== usg (USG-1 protein), Escherichia coli ==

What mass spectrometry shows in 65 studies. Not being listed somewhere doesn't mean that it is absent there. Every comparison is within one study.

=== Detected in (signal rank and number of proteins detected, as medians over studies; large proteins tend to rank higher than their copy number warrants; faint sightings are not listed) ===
- cultured cells (Escherichia coli with Piromyces finnis)  #550 of 1600 (1 study)
- cultured cells  #630 of 1800 (56 studies, middle half 530 to 760)
- adhered cells  #500 of 1000 (1 study)
- cultured cells (Escherichia coli with Eggerthella lenta)  #620 of 1300 (1 study)
- cultured cells (Escherichia coli with Escherichia phage hildybeyeler)  #860 of 2400 (1 study)
- cultured cells (Escherichia coli with Escherichia virus T7)  #940 of 2700 (1 study)
- biofilm  #1200 of 2100 (2 studies, 850 to 1500)

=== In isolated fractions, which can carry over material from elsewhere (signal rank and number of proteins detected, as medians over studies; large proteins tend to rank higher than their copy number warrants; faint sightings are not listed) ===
- cultured cells, protein aggregates  #380 of 2400 (1 study)
- cultured cells, soluble high molecular weight fraction  #470 of 1800 (1 study)
- culture medium (Escherichia phage lambda with Escherichia coli)  #430 of 1500 (1 study)
- cultured cells, soluble fraction  #600 of 2100 (1 study)

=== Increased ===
- Escherichia coli K-12 cells | valine added vs no addition, editing-deficient IleRS with clpB deletion | 1.6x (n=4)
- Escherichia coli K-12 cells | norvaline added vs no addition, editing-deficient IleRS with clpB deletion | 1.6x (n=4)
- Escherichia coli K-12 MG1655 cultures in minimal medium | 0.95 mM glyphosate from start (chronic) vs vehicle control | 1.5x (n=3)
- engineered formatotrophic Escherichia coli K4 strains carrying the mevalonate pathway plasmid | evolved K4Me2 vs K4e parental strain, during mevalonate production | 2.1x (n=4)

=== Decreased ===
- Escherichia coli W3110 Δrha cells carrying a rhamnose-inducible expression vector, grown in LB | periplasmic hGH production (OmpA signal peptide) vs empty vector | 1.8x (n=3)

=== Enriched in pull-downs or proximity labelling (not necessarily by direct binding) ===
- anti-FLAG pull-downs from formaldehyde-crosslinked Escherichia coli MG1655 cultures | RpoC-3xFLAG pull-down vs no-FLAG control pull-down | 32x (n=3)